LOC100275174 – Citrate synthase in Zea mays

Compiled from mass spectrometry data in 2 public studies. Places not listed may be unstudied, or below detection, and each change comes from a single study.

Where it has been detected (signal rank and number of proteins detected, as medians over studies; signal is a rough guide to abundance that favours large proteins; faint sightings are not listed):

• root (Zea mays with Herbaspirillum seropedicae)	#470 of 1000 (1 study)
• leaf	#1000 of 1700 (1 study)

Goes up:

• roots of maize seedlings (var. Dekalb 7815) grown in CaCl2 solution | Herbaspirillum seropedicae HRC54 inoculation vs uninoculated | 1.9-fold (n=3)